Title: Daphnia magna APZ42_029080, Succinyl-CoA:3-ketoacid-coenzyme A transferase

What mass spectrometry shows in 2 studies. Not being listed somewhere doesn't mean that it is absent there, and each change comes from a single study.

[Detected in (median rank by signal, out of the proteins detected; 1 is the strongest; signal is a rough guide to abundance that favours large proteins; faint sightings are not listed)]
  whole body; no. 920 of 4400 (1 study)
  whole organism; no. 680 of 2300 (1 study)
  gut; no. 1400 of 5000 (1 study)